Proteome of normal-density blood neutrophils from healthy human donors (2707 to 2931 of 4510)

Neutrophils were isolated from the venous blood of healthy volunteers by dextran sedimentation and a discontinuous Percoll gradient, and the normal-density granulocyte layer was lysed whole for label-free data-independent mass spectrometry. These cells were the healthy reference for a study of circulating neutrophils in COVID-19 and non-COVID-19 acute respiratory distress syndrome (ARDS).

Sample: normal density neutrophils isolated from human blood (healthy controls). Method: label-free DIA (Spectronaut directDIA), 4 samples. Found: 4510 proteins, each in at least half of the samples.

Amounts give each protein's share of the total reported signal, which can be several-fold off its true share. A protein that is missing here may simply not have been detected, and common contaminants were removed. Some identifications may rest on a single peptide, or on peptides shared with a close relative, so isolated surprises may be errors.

Rank	Gene	Accession	Description	Amount (ppm)	Detected in
2707	TTL	Q8NG68	Tubulin--tyrosine ligase	3.1	3/4
2708	YTHDF3	Q7Z739	YTH domain-containing family protein 3	3.1	4/4
2709	IKZF1	Q13422	DNA-binding protein Ikaros	3.1	4/4
2710	LSM7	Q9UK45	U6 snRNA-associated Sm-like protein LSm7	3.1	4/4
2711	WIPI1	Q5MNZ9	WD repeat domain phosphoinositide-interacting protein 1	3.1	4/4
2712	PPP2R5C	Q13362	Serine/threonine-protein phosphatase 2A 56 kDa regulatory subunit gamma isoform	3.1	4/4
2713	ERGIC1	Q969X5	Endoplasmic reticulum-Golgi intermediate compartment protein 1	3.1	4/4
2714	LHPP	Q9H008	Phospholysine phosphohistidine inorganic pyrophosphate phosphatase	3.1	4/4
2715	MAP7D1	Q3KQU3	MAP7 domain-containing protein 1	3.1	4/4
2716	VKORC1L1	Q8N0U8	Vitamin K epoxide reductase complex subunit 1-like protein 1	3.1	4/4
2717	NIPSNAP2	O75323	Protein NipSnap homolog 2	3.1	4/4
2718	TRAPPC12	Q8WVT3	Trafficking protein particle complex subunit 12	3.1	4/4
2719	FLYWCH2	Q96CP2	FLYWCH family member 2	3.1	4/4
2720	TRAPPC6B	Q86SZ2	Trafficking protein particle complex subunit 6B	3.1	4/4
2721	TUBGCP3	Q96CW5	Gamma-tubulin complex component 3	3.1	4/4
2722	HDAC6	Q9UBN7	Protein deacetylase HDAC6	3.1	4/4
2723	CD2AP	Q9Y5K6	CD2-associated protein	3.1	4/4
2724	RAD23A	P54725	UV excision repair protein RAD23 homolog A	3.1	4/4
2725	ACOT1	Q86TX2	Acyl-coenzyme A thioesterase 1	3.1	4/4
2726	ARL6IP6	Q8N6S5	ADP-ribosylation factor-like protein 6-interacting protein 6	3.1	4/4
2727	NAIP	Q13075	Baculoviral IAP repeat-containing protein 1	3.1	4/4
2728	P2RX4	Q99571	P2X purinoceptor 4	3.1	4/4
2729	COX5B	P10606	Cytochrome c oxidase subunit 5B, mitochondrial	3.1	4/4
2730	PCBD1	P61457	Pterin-4-alpha-carbinolamine dehydratase	3.1	4/4
2731	SELENOH	Q8IZQ5	Selenoprotein H	3.1	4/4
2732	WBP11	Q9Y2W2	WW domain-binding protein 11	3.1	4/4
2733	BCAS2	O75934	Pre-mRNA-splicing factor SPF27	3	4/4
2734	GABARAPL2	P60520	Gamma-aminobutyric acid receptor-associated protein-like 2	3	4/4
2735	SGTB	Q96EQ0	Small glutamine-rich tetratricopeptide repeat-containing protein beta	3	4/4
2736	CPQ	Q9Y646	Carboxypeptidase Q	3	4/4
2737	IRF3	Q14653	Interferon regulatory factor 3	3	4/4
2738	GLUL	P15104	Glutamine synthetase	3	4/4
2739	INTS3	Q68E01	Integrator complex subunit 3	3	4/4
2740	IFI30	P13284	Gamma-interferon-inducible lysosomal thiol reductase	3	4/4
2741	NPEPL1	Q8NDH3	Probable aminopeptidase NPEPL1	3	4/4
2742	ERMP1	Q7Z2K6	Endoplasmic reticulum metallopeptidase 1	3	4/4
2743	PPIG	Q13427	Peptidyl-prolyl cis-trans isomerase G	3	4/4
2744	ACSS1	Q9NUB1	Acetyl-coenzyme A synthetase 2-like, mitochondrial	3	4/4
2745	UBE2J1	Q9Y385	Ubiquitin-conjugating enzyme E2 J1	3	4/4
2746	RPL37A	P61513	Large ribosomal subunit protein eL43	3	4/4
2747	CLCN7	P51798	H(+)/Cl(-) exchange transporter 7	3	4/4
2748	MIA2	Q96PC5	Melanoma inhibitory activity protein 2	3	4/4
2749	HIBCH	Q6NVY1	3-hydroxyisobutyryl-CoA hydrolase, mitochondrial	3	4/4
2750	SERPINC1	P01008	Antithrombin-III	3	4/4
2751	CD300LF	Q8TDQ1	CMRF35-like molecule 1	3	4/4
2752	PTPN9	P43378	Tyrosine-protein phosphatase non-receptor type 9	3	4/4
2753	ATP5F1E/ATP5F1EP2	P56381	ATP synthase F(1) complex subunit epsilon, mitochondrial	3	4/4
2754	LMF2	Q9BU23	Lipase maturation factor 2	3	4/4
2755	DERPC	P0CG12	Decreased expression in renal and prostate cancer protein	3	4/4
2756	WDR91	A4D1P6	WD repeat-containing protein 91	3	4/4
2757	YIF1B	Q5BJH7	Protein YIF1B	3	4/4
2758	NPL	Q9BXD5	N-acetylneuraminate lyase	3	4/4
2759	ZW10	O43264	Centromere/kinetochore protein zw10 homolog	3	4/4
2760	RBBP5	Q15291	Retinoblastoma-binding protein 5	3	4/4
2761	PIP4K2C	Q8TBX8	Phosphatidylinositol 5-phosphate 4-kinase type-2 gamma	3	4/4
2762	RPL32	P62910	Large ribosomal subunit protein eL32	2.9	4/4
2763	NADK2	Q4G0N4	NAD kinase 2, mitochondrial	2.9	4/4
2764	PIGK	Q92643	GPI-anchor transamidase	2.9	4/4
2765	TM9SF4	Q92544	Transmembrane 9 superfamily member 4	2.9	4/4
2766	TARM1	B6A8C7	T-cell-interacting, activating receptor on myeloid cells protein 1	2.9	4/4
2767	SNF8	Q96H20	Vacuolar-sorting protein SNF8	2.9	4/4
2768	CLEC4E	Q9ULY5	C-type lectin domain family 4 member E	2.9	4/4
2769	FGG	P02679	Fibrinogen gamma chain	2.9	4/4
2770	WDR77	Q9BQA1	Methylosome protein WDR77	2.9	4/4
2771	FAM177A1	Q8N128	Protein FAM177A1	2.9	4/4
2772	DLGAP4	Q9Y2H0	Disks large-associated protein 4	2.9	4/4
2773	NISCH	Q9Y2I1	Nischarin	2.9	4/4
2774	DHX29	Q7Z478	ATP-dependent RNA helicase DHX29	2.9	4/4
2775	NAGA	P17050	Alpha-N-acetylgalactosaminidase	2.9	4/4
2776	NDUFA12	Q9UI09	NADH dehydrogenase [ubiquinone] 1 alpha subcomplex subunit 12	2.9	4/4
2777	LARP7	Q4G0J3	La-related protein 7	2.9	4/4
2778	TECPR2	O15040	Tectonin beta-propeller repeat-containing protein 2	2.9	4/4
2779	ALG2	Q9H553	Alpha-1,3/1,6-mannosyltransferase ALG2	2.9	4/4
2780	TRABD	Q9H4I3	TraB domain-containing protein	2.9	4/4
2781	LCMT1	Q9UIC8	Leucine carboxyl methyltransferase 1	2.9	4/4
2782	NUP37	Q8NFH4	Nucleoporin Nup37	2.9	4/4
2783	GALE	Q14376	UDP-glucose 4-epimerase	2.9	4/4
2784	PYM1	Q9BRP8	Partner of Y14 and mago	2.9	4/4
2785	NIF3L1	Q9GZT8	NIF3-like protein 1	2.8	4/4
2786	PRRC1	Q96M27	Protein PRRC1	2.8	4/4
2787	SLC2A5	P22732	Solute carrier family 2, facilitated glucose transporter member 5	2.8	4/4
2788	IK	Q13123	Protein Red	2.8	4/4
2789	FRG1	Q14331	Protein FRG1	2.8	4/4
2790	DENND1C	Q8IV53	DENN domain-containing protein 1C	2.8	4/4
2791	PTPN22	Q9Y2R2	Tyrosine-protein phosphatase non-receptor type 22	2.8	4/4
2792	ADAP1	O75689	Arf-GAP with dual PH domain-containing protein 1	2.8	4/4
2793	ELF1	P32519	ETS-related transcription factor Elf-1	2.8	4/4
2794	SQSTM1	Q13501	Sequestosome-1	2.8	4/4
2795	BABAM1	Q9NWV8	BRISC and BRCA1-A complex member 1	2.8	4/4
2796	GK	P32189	Glycerol kinase	2.8	4/4
2797	DRAP1	Q14919	Dr1-associated corepressor	2.8	4/4
2798	ELOVL5	Q9NYP7	Very long chain fatty acid elongase 5	2.8	4/4
2799	ARHGAP26	Q9UNA1	Rho GTPase-activating protein 26	2.8	4/4
2800	PIK3C3	Q8NEB9	Phosphatidylinositol 3-kinase catalytic subunit type 3	2.8	4/4
2801	RPS27A	P62979	Ubiquitin-ribosomal protein eS31 fusion protein	2.8	3/4
2802	FOLR3	P41439	Folate receptor gamma	2.8	4/4
2803	PPP1R12C	Q9BZL4	Protein phosphatase 1 regulatory subunit 12C	2.8	4/4
2804	CAMK1D	Q8IU85	Calcium/calmodulin-dependent protein kinase type 1D	2.8	4/4
2805	MPG	P29372	DNA-3-methyladenine glycosylase	2.8	4/4
2806	LARP1	Q6PKG0	La-related protein 1	2.7	4/4
2807	ZFR	Q96KR1	Zinc finger RNA-binding protein	2.7	4/4
2808	RBM47	A0AV96	RNA-binding protein 47	2.7	4/4
2809	VMP1	Q96GC9	Vacuole membrane protein 1	2.7	4/4
2810	LILRB1	Q8NHL6	Leukocyte immunoglobulin-like receptor subfamily B member 1	2.7	3/4
2811	PFDN5	Q99471	Prefoldin subunit 5	2.7	4/4
2812	RMC1	Q96DM3	Regulator of MON1-CCZ1 complex	2.7	4/4
2813	GALK2	Q01415	N-acetylgalactosamine kinase	2.7	4/4
2814	GCLC	P48506	Glutamate--cysteine ligase catalytic subunit	2.7	4/4
2815	ALDH1B1	P30837	Aldehyde dehydrogenase X, mitochondrial	2.7	4/4
2816	LAMTOR5	O43504	Ragulator complex protein LAMTOR5	2.7	4/4
2817	CYP20A1	Q6UW02	Cytochrome P450 20A1	2.7	4/4
2818	SGTA	O43765	Small glutamine-rich tetratricopeptide repeat-containing protein alpha	2.7	4/4
2819	UBXN6	Q9BZV1	UBX domain-containing protein 6	2.7	4/4
2820	SRSF4	Q08170	Serine/arginine-rich splicing factor 4	2.7	4/4
2821	TRIR	Q9BQ61	Telomerase RNA component interacting RNase	2.7	4/4
2822	RBPJ	Q06330	Recombining binding protein suppressor of hairless	2.7	4/4
2823	SIRT2	Q8IXJ6	NAD-dependent protein deacetylase sirtuin-2	2.7	4/4
2824	SKIC2	Q15477	Superkiller complex protein 2	2.7	4/4
2825	IWS1	Q96ST2	Protein IWS1 homolog	2.7	4/4
2826	UGCG	Q16739	Ceramide glucosyltransferase	2.7	4/4
2827	BLOC1S1	P78537	Biogenesis of lysosome-related organelles complex 1 subunit 1	2.7	4/4
2828	SEL1L	Q9UBV2	Protein sel-1 homolog 1	2.6	4/4
2829	CHMP2B	Q9UQN3	Charged multivesicular body protein 2b	2.6	4/4
2830	NEDD9	Q14511	Enhancer of filamentation 1	2.6	4/4
2831	PPP3R1	P63098	Calcineurin subunit B type 1	2.6	4/4
2832	CEP97	Q8IW35	Centrosomal protein of 97 kDa	2.6	4/4
2833	TM7SF3	Q9NS93	Transmembrane 7 superfamily member 3	2.6	4/4
2834	CTBP2	P56545	C-terminal-binding protein 2	2.6	4/4
2835	PQBP1	O60828	Polyglutamine-binding protein 1	2.6	4/4
2836	RBM22	Q9NW64	Pre-mRNA-splicing factor RBM22	2.6	4/4
2837	PRRC2C	Q9Y520	Protein PRRC2C	2.6	4/4
2838	KDELR2	P33947	ER lumen protein-retaining receptor 2	2.6	4/4
2839	UBE2Z	Q9H832	Ubiquitin-conjugating enzyme E2 Z	2.6	4/4
2840	PPP1CC	P36873	Serine/threonine-protein phosphatase PP1-gamma catalytic subunit	2.6	4/4
2841	OVCA2	Q8WZ82	Esterase OVCA2	2.6	4/4
2842	UTRN	P46939	Utrophin	2.6	4/4
2843	OSBPL9	Q96SU4	Oxysterol-binding protein-related protein 9	2.6	4/4
2844	FLI1	Q01543	Friend leukemia integration 1 transcription factor	2.6	4/4
2845	SYMPK	Q92797	Symplekin	2.6	4/4
2846	SOWAHD	A6NJG2	Ankyrin repeat domain-containing protein SOWAHD	2.6	4/4
2847	PRPF3	O43395	U4/U6 small nuclear ribonucleoprotein Prp3	2.6	4/4
2848	GLG1	Q92896	Golgi apparatus protein 1	2.6	4/4
2849	LILRA5	A6NI73	Leukocyte immunoglobulin-like receptor subfamily A member 5	2.6	4/4
2850	SRM	P19623	Spermidine synthase	2.6	4/4
2851	CUL1	Q13616	Cullin-1	2.6	4/4
2852	CORO2A	Q92828	Coronin-2A	2.6	4/4
2853	TOR2A	Q5JU69	Torsin-2A	2.6	4/4
2854	UNC93B1	Q9H1C4	Protein unc-93 homolog B1	2.6	4/4
2855	KIAA0930	Q6ICG6	Uncharacterized protein KIAA0930	2.6	4/4
2856	ZRANB2	O95218	Zinc finger Ran-binding domain-containing protein 2	2.6	4/4
2857	RBCK1	Q9BYM8	RanBP-type and C3HC4-type zinc finger-containing protein 1	2.6	4/4
2858	CTDP1	Q9Y5B0	RNA polymerase II subunit A C-terminal domain phosphatase	2.5	4/4
2859	PDXDC1	Q6P996	Pyridoxal-dependent decarboxylase domain-containing protein 1	2.5	4/4
2860	PLD3	Q8IV08	5'-3' exonuclease PLD3	2.5	4/4
2861	CARD8	Q9Y2G2	Caspase recruitment domain-containing protein 8	2.5	4/4
2862	DPF2	Q92785	Zinc finger protein ubi-d4	2.5	4/4
2863	MTOR	P42345	Serine/threonine-protein kinase mTOR	2.5	4/4
2864	CCZ1B/CCZ1	P86790	Vacuolar fusion protein CCZ1 homolog B	2.5	4/4
2865	MAP1LC3B2/MAP1LC3B	A6NCE7	Microtubule-associated protein 1 light chain 3 beta 2	2.5	4/4
2866	TERF2	Q15554	Telomeric repeat-binding factor 2	2.5	4/4
2867	CP	P00450	Ceruloplasmin	2.5	4/4
2868	BAZ1A	Q9NRL2	Bromodomain adjacent to zinc finger domain protein 1A	2.5	4/4
2869	PLRG1	O43660	Pleiotropic regulator 1	2.5	4/4
2870	UBE2F	Q969M7	NEDD8-conjugating enzyme UBE2F	2.5	4/4
2871	TRAPPC2L	Q9UL33	Trafficking protein particle complex subunit 2-like protein	2.5	4/4
2872	NNMT	P40261	Nicotinamide N-methyltransferase	2.5	4/4
2873	NT5DC1	Q5TFE4	5'-nucleotidase domain-containing protein 1	2.5	4/4
2874	CPOX	P36551	Oxygen-dependent coproporphyrinogen-III oxidase, mitochondrial	2.5	4/4
2875	IRF2BPL	Q9H1B7	Probable E3 ubiquitin-protein ligase IRF2BPL	2.5	4/4
2876	ACYP1	P07311	Acylphosphatase-1	2.5	4/4
2877	PFKFB3	Q16875	6-phosphofructo-2-kinase/fructose-2,6-bisphosphatase 3	2.5	4/4
2878	TRAFD1	O14545	TRAF-type zinc finger domain-containing protein 1	2.5	4/4
2879	AMDHD2	Q9Y303	N-acetylglucosamine-6-phosphate deacetylase	2.5	4/4
2880	SLC30A7	Q8NEW0	Zinc transporter 7	2.5	4/4
2881	ACTN3	Q08043	Alpha-actinin-3	2.5	3/4
2882	NBAS	A2RRP1	NBAS subunit of NRZ tethering complex	2.5	4/4
2883	GHDC	Q8N2G8	GH3 domain-containing protein	2.5	4/4
2884	PURB	Q96QR8	Transcriptional regulator protein Pur-beta	2.5	4/4
2885	CCDC9	Q9Y3X0	Coiled-coil domain-containing protein 9	2.5	4/4
2886	IFIT5	Q13325	Interferon-induced protein with tetratricopeptide repeats 5	2.5	4/4
2887	PAPOLA	P51003	Poly(A) polymerase alpha	2.5	4/4
2888	M6PR	P20645	Cation-dependent mannose-6-phosphate receptor	2.5	4/4
2889	NFE2	Q16621	Transcription factor NF-E2 45 kDa subunit	2.5	4/4
2890	DUSP22	Q9NRW4	Dual specificity protein phosphatase 22	2.5	4/4
2891	ATP5MJ	P56378	ATP synthase F(0) complex subunit j, mitochondrial	2.5	4/4
2892	SPRYD4	Q8WW59	SPRY domain-containing protein 4	2.5	4/4
2893	NFKB2	Q00653	Nuclear factor NF-kappa-B p100 subunit	2.5	4/4
2894	KIAA2013	Q8IYS2	Uncharacterized protein KIAA2013	2.5	4/4
2895	S1PR4	O95977	Sphingosine 1-phosphate receptor 4	2.5	4/4
2896	RUNX1	Q01196	Runt-related transcription factor 1	2.5	4/4
2897	COMMD4	Q9H0A8	COMM domain-containing protein 4	2.4	4/4
2898	LY75	O60449	Lymphocyte antigen 75	2.4	4/4
2899	DIABLO	Q9NR28	Diablo IAP-binding mitochondrial protein	2.4	4/4
2900	TRIOBP	Q9H2D6	TRIO and F-actin-binding protein	2.4	4/4
2901	KDM1A	O60341	Lysine-specific histone demethylase 1A	2.4	4/4
2902	PPFIA1	Q13136	Liprin-alpha-1	2.4	4/4
2903	PHF5A	Q7RTV0	PHD finger-like domain-containing protein 5A	2.4	4/4
2904	SCPEP1	Q9HB40	Retinoid-inducible serine carboxypeptidase	2.4	4/4
2905	MT-ATP6	P00846	ATP synthase F(0) complex subunit a	2.4	4/4
2906	NDUFS8	O00217	NADH dehydrogenase [ubiquinone] iron-sulfur protein 8, mitochondrial	2.4	4/4
2907	DUT	P33316	Deoxyuridine 5'-triphosphate nucleotidohydrolase, mitochondrial	2.4	4/4
2908	CRYZL1	O95825	Quinone oxidoreductase-like protein 1	2.4	4/4
2909	GBP5	Q96PP8	Guanylate-binding protein 5	2.4	4/4
2910	PHC2	Q8IXK0	Polyhomeotic-like protein 2	2.4	4/4
2911	GET4	Q7L5D6	Golgi to ER traffic protein 4 homolog	2.4	4/4
2912	IDUA	P35475	Alpha-L-iduronidase	2.4	4/4
2913	PTP4A2	Q12974	Protein tyrosine phosphatase type IVA 2	2.4	4/4
2914	DDAH1	O94760	N(G),N(G)-dimethylarginine dimethylaminohydrolase 1	2.4	4/4
2915	CIAO1	O76071	Probable cytosolic iron-sulfur protein assembly protein CIAO1	2.4	4/4
2916	TRAPPC10	P48553	Trafficking protein particle complex subunit 10	2.4	4/4
2917	SLC11A1	P49279	Natural resistance-associated macrophage protein 1	2.4	4/4
2918	TIA1	P31483	Cytotoxic granule associated RNA binding protein TIA1	2.4	4/4
2919	LSM1	O15116	U6 snRNA-associated Sm-like protein LSm1	2.4	4/4
2920	CERS2	Q96G23	Ceramide synthase 2	2.4	4/4
2921	GABPA	Q06546	GA-binding protein alpha chain	2.4	4/4
2922	CSTF2	P33240	Cleavage stimulation factor subunit 2	2.4	4/4
2923	UMPS	P11172	Uridine 5'-monophosphate synthase	2.4	4/4
2924	CALU	O43852	Calumenin	2.4	4/4
2925	TBC1D2	Q9BYX2	TBC1 domain family member 2A	2.4	4/4
2926	MTHFS	P49914	5-formyltetrahydrofolate cyclo-ligase	2.4	4/4
2927	NACA2	Q9H009	Nascent polypeptide-associated complex subunit alpha-2	2.4	4/4
2928	RPS6KA2	Q15349	Ribosomal protein S6 kinase alpha-2	2.4	4/4
2929	DPP9	Q86TI2	Dipeptidyl peptidase 9	2.4	4/4
2930	TBC1D24	Q9ULP9	TBC1 domain family member 24	2.4	4/4
2931	RNF13	O43567	E3 ubiquitin-protein ligase RNF13	2.4	4/4